**FA 18:3**

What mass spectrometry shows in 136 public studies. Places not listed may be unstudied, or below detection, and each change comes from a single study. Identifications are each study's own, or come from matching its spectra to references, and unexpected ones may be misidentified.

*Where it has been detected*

• blood plasma (Homo sapiens) — 28 studies
• blood serum (Mus musculus) — 12 studies
• blood serum (Homo sapiens) — 10 studies
• blood plasma (Mus musculus) — 7 studies
• liver (Mus musculus) — 6 studies
• feces (Homo sapiens) — 5 studies
• cecal contents (Mus musculus) — 5 studies
• lung (Mus musculus) — 4 studies
• blood plasma (Rattus norvegicus) — 4 studies
• feces (Mus musculus) — 3 studies
• skeletal muscle (Bos taurus) — 2 studies
• liver (Homo sapiens) — 2 studies
• heart (Mus musculus) — 2 studies
• kidney (Mus musculus) — 2 studies
• skeletal muscle (Mus musculus) — 2 studies
• lung airways (Mus musculus) — 2 studies
• cecum (Mus musculus) — 2 studies
• colon contents (Mus musculus) — 2 studies
• liver (Rattus norvegicus) — 2 studies
• right ventricle (Rattus norvegicus) — 2 studies
• cultured cells (Trypanosoma brucei brucei) — 2 studies
• edible part (Allium sativum) — 1 study
• aerial parts (Arabidopsis thaliana) — 1 study
• uterine flush (Bos taurus) — 1 study
• follicular fluid (Bos taurus) — 1 study
• whole animal (Caenorhabditis elegans) — 1 study
• MDCK cells (Canis lupus familiaris) — 1 study
• edible part (Daucus carota) — 1 study
• edible part (Glycine max) — 1 study
• scalp (Homo sapiens) — 1 study
• urine (Homo sapiens) — 1 study
• iPSC-derived cardiomyocytes (Homo sapiens) — 1 study
• blood serum (Homo sapiens with Plasmodium falciparum) — 1 study
• platelets (Homo sapiens) — 1 study
• hepatocytes (Homo sapiens) — 1 study
• induced neurons (Homo sapiens) — 1 study
• fallopian tube epithelial cells (Homo sapiens) — 1 study
• ovarian cancer cells (Homo sapiens) — 1 study
• left ventricle (Homo sapiens) — 1 study
• cerebrospinal fluid (Homo sapiens) — 1 study
• umbilical cord blood plasma (Homo sapiens) — 1 study
• red blood cells (Homo sapiens) — 1 study
• blood (Homo sapiens) — 1 study
• A549 cells (Homo sapiens) — 1 study
• MCF7 cells (Homo sapiens) — 1 study
• U2OS cells (Homo sapiens) — 1 study
• HT-1080 cells (Homo sapiens) — 1 study
• embryo (Hordeum vulgare) — 1 study
• edible part (Lactuca sativa) — 1 study
• liver (Macaca fascicularis) — 1 study
• blood serum (Macaca fascicularis) — 1 study
• hepatic portal vein serum (Macaca fascicularis) — 1 study
• pupa (Megachile rotundata) — 1 study
• blood plasma (Mirounga angustirostris) — 1 study
• adrenal gland (Mus musculus) — 1 study
• brown adipose tissue (Mus musculus) — 1 study
• ear skin (Mus musculus) — 1 study
• small intestine (Mus musculus) — 1 study
• white adipose tissue (Mus musculus) — 1 study
• brain (Mus musculus) — 1 study
• hindbrain (Mus musculus) — 1 study
• gastric antrum (Mus musculus) — 1 study
• gastric corpus (Mus musculus) — 1 study
• cecal contents (Mus musculus with Clostridioides difficile) — 1 study
• epididymal adipose tissue (Mus musculus) — 1 study
• cerebral cortex (Mus musculus) — 1 study
• blood (Mus musculus) — 1 study
• bone marrow-derived macrophages (Mus musculus) — 1 study
• small intestine contents (Mus musculus) — 1 study
• blood plasma (Mus musculus with Plasmodium chabaudi) — 1 study
• colon (Mus musculus) — 1 study
• spleen (Mus musculus) — 1 study
• skeletal muscle (tibialis anterior) (Mus musculus) — 1 study
• skeletal muscle (upper arm) (Mus musculus) — 1 study
• 4T1 cells (Mus musculus) — 1 study
• cecum (Mus musculus with Escherichia coli) — 1 study
• blood serum (Mus musculus with Toxoplasma gondii) — 1 study
• hippocampus (Mus musculus) — 1 study
• cultured kidney cells (Mus musculus) — 1 study
• lung (Mus musculus with Mycobacterium tuberculosis) — 1 study
• colon mucosa (Mus musculus) — 1 study
• CD8 CAR-T cells (Mus musculus) — 1 study
• melanoma tumor (Mus musculus) — 1 study
• blood plasma (Mus musculus with Mus musculus) — 1 study
• stomach contents (Mus musculus) — 1 study
• proximal small intestine contents (Mus musculus) — 1 study
• mid small intestine contents (Mus musculus) — 1 study
• distal small intestine contents (Mus musculus) — 1 study
• cecal contents (Mus musculus with Tritrichomonas musculis) — 1 study
• cecum (Mus musculus with Tritrichomonas musculis) — 1 study
• blood serum (Mus musculus with Tritrichomonas musculis) — 1 study
• heart ventricle (Mus musculus) — 1 study
• bronchoalveolar lavage fluid (Mus musculus) — 1 study
• extensor digitorum longus muscle (Mus musculus) — 1 study
• soleus muscle (Mus musculus) — 1 study
• MPNST cell lines (Mus musculus) — 1 study
• gastrocnemius muscle (Mus musculus) — 1 study
• CD8+ T cells (Mus musculus) — 1 study
• spleen (Myotis lucifugus) — 1 study
• spleen (Myotis lucifugus with Pseudogymnoascus destructans) — 1 study
• white adipose tissue (Myotis lucifugus) — 1 study
• edible part (Olea europaea) — 1 study
• aerial parts (Oryza sativa) — 1 study
• edible part (Phaseolus vulgaris) — 1 study
• fruit (Phoenix dactylifera) — 1 study
• hippocampus (Rattus norvegicus) — 1 study
• gastrocnemius muscle (Rattus norvegicus) — 1 study
• lung (Rattus norvegicus) — 1 study
• brown adipose tissue (Rattus norvegicus) — 1 study
• white adipose tissue (Rattus norvegicus) — 1 study
• kidney (Rattus norvegicus) — 1 study
• heart (Rattus norvegicus) — 1 study
• aerial parts (Solanum melongena) — 1 study
• edible part (Spinacia oleracea) — 1 study
• blood plasma (Sus scrofa) — 1 study
• edible part (Zea mays) — 1 study
• leaf (Zea mays) — 1 study
• kernel (Zea mays) — 1 study
• feces (microbial community with Mus musculus) — 1 study
• feces (microbial community with Homo sapiens) — 1 study

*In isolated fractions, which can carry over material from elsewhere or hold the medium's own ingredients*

• gastric antrum, isolated glands (Mus musculus) — 1 study
• gastric corpus, isolated glands (Mus musculus) — 1 study
• kidney cortex, mitochondria (Rattus norvegicus) — 1 study

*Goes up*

• 72 h after total body irradiation vs before irradiation — blood plasma of patients receiving hematopoietic stem cell transplantation — 1.9x (n=36)
• streptozotocin-induced diabetes (16 weeks) vs non-diabetic vehicle — blood plasma of adult male FVB/NJ mice — 2.7x (n=6)
• immediately after race walk vs before race walk — serum of male student race-walking athletes — 2.1x (n=19)
• TLR4 ligand (48 h) vs no ligand, both preloaded with acetylated LDL — bone marrow-derived macrophages from male C57BL/6J mice — 1.6x (n=4)
• TLR7 ligand (48 h) vs untreated — bone marrow-derived macrophages differentiated in culture from C57BL/6J mice — 1.5x (n=4)
• TLR3 ligand (48 h) vs untreated, wild type — bone marrow-derived macrophages from C57BL/6J mice — 1.6x (n=3)
• TLR3 ligand (48 h) vs untreated — bone marrow-derived macrophages from C57BL/6J mice — 1.6x (n=4)
• TLR4 ligand (48 h) vs untreated — bone marrow-derived macrophages from C57BL/6J mice — 1.6x (n=4)
• TLR7 ligand (48 h) vs untreated — bone marrow-derived macrophages from C57BL/6J mice — 1.5x (n=4)
• TLR3 ligand vs untreated — bone marrow-derived macrophages from C57BL/6J mice, wild-type — 1.6x (n=4)
• TLR4 ligand plus interferon-gamma vs untreated — bone marrow-derived macrophages from C57BL/6J mice, wild-type — 1.6x (n=4)
• bleomycin (1 week) vs saline — bronchoalveolar lavage fluid of adult male C57BL/6 mice — 4.5x (n=6)
• bleomycin (2 weeks) vs saline — bronchoalveolar lavage fluid of adult male C57BL/6 mice — 3.3x (n=6)
• bleomycin (4 weeks) vs saline — bronchoalveolar lavage fluid of adult male C57BL/6 mice — 1.9x (n=6)
• 30 h after C. difficile challenge vs before challenge — cecal content of cefoperazone-treated adult C57BL/6 mice — 4.5x (n=7)
• MMV688776 (0.5 µM, 5 h) vs DMSO — cultured bloodstream-form Trypanosoma brucei brucei strain 427 cells — 2.5x (n=3)
• MMV688796 (0.5 µM, 5 h) vs DMSO — cultured bloodstream-form Trypanosoma brucei brucei strain 427 cells — 2x (n=3)
• MIPS15 (1 µM, 5 h) vs DMSO — cultured bloodstream-form Trypanosoma brucei brucei strain 427 cells — 3.1x (n=4)
• 11 Gy irradiation vs not irradiated, both after saline infusion — stool of mice — 2.5x (n=4)
• db/db vs WT, both exposed to room air — lungs of 10-week-old female db/db mice vs lungs of 10-week-old female WT C57BL/6J mice — 2x (n=8)
• ozone vs air, both on control water — lung tissue of adult male C57BL/6J mice — 1.5x (n=8)
• pasture-finished vs grain-finished — cooked pectoralis profundus muscle of Black Angus cattle — 8x (n=18)
• grass-fed (pasture-finished) vs grain-fed — longissimus dorsi muscle (ribeye) of Black Angus cattle — 5.5x (n=8)
• 7 Gy irradiation vs not irradiated, both iron-infused — spleen of mice — 2.6x (n=5)
• linoleic acid vs untreated, wild-type cells — mitochondria isolated from human U2OS cells — 5.1x (n=4)

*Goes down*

• low-dose glucagon infusion 4 h vs before infusion — blood plasma of healthy adults with overweight or obesity — 3.3x (n=11)
• high-dose glucagon infusion 4 h vs before infusion — blood plasma of healthy adults with overweight or obesity — 5.7x (n=10)
• alkylglycerol diet vs standard chow, in dilated cardiomyopathy — blood plasma of 26-week-old female mice — 1.9x (n=7)
• alkylglycerol diet vs standard chow, in dilated cardiomyopathy — blood plasma of 26-week-old male mice — 1.6x (n=8)
• low-fiber purified diet vs chow, both with anti-PD-1 — serum of female C57BL/6J mice bearing subcutaneous tumors — 3.8x (n=8)
• high-fat diet vs normal diet — serum of 6-week-old female CB-17 SCID mice — 1.9x (n=5)
• restraint stress (collected immediately) vs naive — caecal contents of adult male conventional C57BL/6J mice — 2x (n=7)
• restraint stress (collected 45 min later) vs naive — caecal contents of adult male conventional C57BL/6J mice — 2x (n=7)
• amoxicillin vs vehicle — luminal contents of the colon of C57BL/6 mice — 2x (n=5)
• KPC tumor-bearing vs saline control, young mice — gastrocnemius muscle of young (8-week-old) male mice — 2.6x (n=5)
• aged (112 weeks) vs young (8 weeks) — liver of male C57BL/6J mice — 2x (n=5)
• chronic 10% CCl4 vs olive oil control — liver of adult male mice — 1.7x (n=6)
• maternal Western-style diet vs maternal chow diet — liver of weanling male mice born to dams fed chow or Western-style diet — 8.4x (n=3)
• monocrotaline with vehicle vs control — right ventricular free wall of adult male rats — 2x (n=10)
• nitrogen deficiency vs nitrogen sufficient, both well watered — shoots of Arabidopsis thaliana accession Col-0 — 1.7x (n=6)
• nitrogen deficiency vs nitrogen sufficient, both well watered — shoots of Arabidopsis thaliana accession Bur-0 — 2.5x (n=7)
• combined drought and nitrogen deficiency vs well watered nitrogen sufficient — shoots of Arabidopsis thaliana accession Bur-0 — 1.8x (n=7)
• FADS2 knockout vs wild type, both untreated — mitochondria isolated from human U2OS cells — 3.6x (n=4)